== Gm94 (Uncharacterized protein C5orf46 homolog), Mus musculus ==

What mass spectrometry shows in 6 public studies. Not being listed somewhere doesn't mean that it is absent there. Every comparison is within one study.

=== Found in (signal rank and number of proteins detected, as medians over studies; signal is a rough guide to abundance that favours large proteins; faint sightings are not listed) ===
- blood plasma	no. 390 of 1100 (3 studies, 260 to 490)
- stomach	no. 3200 of 8000 (2 studies, 1600 to 4900)

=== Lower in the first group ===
- cold (5 °C) vs thermoneutral (30 °C), 3 weeks, in small-protein-enriched blood plasma of male C57BL/6J mice: 1.8x (n=8)